## Hmcn1 – Hemicentin 1 in Rattus norvegicus

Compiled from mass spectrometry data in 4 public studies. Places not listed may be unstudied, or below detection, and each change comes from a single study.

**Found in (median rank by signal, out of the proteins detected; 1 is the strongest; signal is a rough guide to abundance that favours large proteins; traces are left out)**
- lung | #2500 of 7600 (2 studies, 1400 to 3500)
- liver | #2700 of 4100 (1 study)

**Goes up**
- NHE6 knockout vs wild type — hippocampus of 8.5-month-old male rats — 3× (n=7)